Title: Abl interactor 2 (ABI2), Bos taurus

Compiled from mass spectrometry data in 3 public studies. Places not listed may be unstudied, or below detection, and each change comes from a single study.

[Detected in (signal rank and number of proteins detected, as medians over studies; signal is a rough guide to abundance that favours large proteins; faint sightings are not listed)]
• cerebral cortex: no. 750 of 1200 (1 study)
• testis: no. 2400 of 4400 (1 study)

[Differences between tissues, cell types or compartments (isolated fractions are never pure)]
• endometrium vs oviduct, in Bos taurus decellularized extracellular matrix: 1.6x lower (n=10)